Sphingomyelin species in human A549 lung cancer cells

These A549 lung adenocarcinoma cells carry a doxycycline-inducible shRNA against the transcription factor NRF2 and a luciferase control construct, and were left untreated. Sphingomyelins were quantified by targeted flow-injection tandem mass spectrometry against internal standards. Each species is named by its N-acyl chain on an assumed sphingosine (d18:1) backbone.

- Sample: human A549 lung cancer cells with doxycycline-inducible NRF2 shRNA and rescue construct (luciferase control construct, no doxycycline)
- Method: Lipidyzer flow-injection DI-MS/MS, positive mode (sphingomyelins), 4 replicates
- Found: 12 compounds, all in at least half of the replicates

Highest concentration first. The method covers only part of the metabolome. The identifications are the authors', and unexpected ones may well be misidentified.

- SM 18:1;O2/16:0
- SM 18:1;O2/22:0
- SM 18:1;O2/24:1
- SM 18:1;O2/24:0
- SM 18:1;O2/20:0
- SM 18:1;O2/18:0
- SM 18:1;O2/22:1
- SM 18:1;O2/14:0
- SM 18:1;O2/26:1
- SM 18:1;O2/26:0
- SM 18:1;O2/20:1
- SM 18:1;O2/18:1

Palmitoyl sphingomyelin (16:0) is the most abundant species, followed by very long chain species with 22:0, 24:1 and 24:0 acyl groups.